== Staphylococcus aureus SAUSA300_1798 – DNA-binding response regulator [A0A0H2XHP5] ==

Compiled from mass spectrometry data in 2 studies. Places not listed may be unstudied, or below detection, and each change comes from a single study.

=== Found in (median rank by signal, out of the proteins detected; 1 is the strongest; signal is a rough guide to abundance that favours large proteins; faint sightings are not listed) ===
- cultured cells — rank 1200 of 1900 (2 studies, 1100 to 1300)

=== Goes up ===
- Staphylococcus aureus USA300 Lac (JE2) cells; 6 µM L15 (5 h) vs DMSO: 1.8x (n=4)
- secreted proteins from Staphylococcus aureus USA300 LAC cultures grown in TSB; 16 h vs 3 h of growth: 2x (n=4)